# Glipr1l1 (GLIPR1 like 1), Rattus norvegicus

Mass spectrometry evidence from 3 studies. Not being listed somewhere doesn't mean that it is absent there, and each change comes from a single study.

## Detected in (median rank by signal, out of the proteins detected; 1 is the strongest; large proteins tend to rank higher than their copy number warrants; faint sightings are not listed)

• spermatids	no. 350 of 4200 (1 study)
• testis	no. 400 of 4400 (2 studies, 380 to 430)
• spermatocytes	no. 570 of 4300 (1 study)
• Sertoli cells	no. 3000 of 4400 (1 study)

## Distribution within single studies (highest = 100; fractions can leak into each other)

• testis 100

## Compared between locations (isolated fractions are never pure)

• Rattus norvegicus | testis vs kidney | quantified only in testis (n=4)